Trypanosoma cruzi Tc00.1047053511277.110 (Citrate synthase)

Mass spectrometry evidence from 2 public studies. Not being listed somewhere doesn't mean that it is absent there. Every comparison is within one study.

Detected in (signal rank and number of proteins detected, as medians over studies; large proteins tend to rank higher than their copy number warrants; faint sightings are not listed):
  cultured cells  no. 250 of 1900 (1 study)
  cultured cells  no. 330 of 1900 (1 study)
  epimastigotes  no. 1300 of 7500 (1 study)
  trypomastigotes  no. 1200 of 3400 (1 study)
  amastigotes  no. 2100 of 4700 (1 study)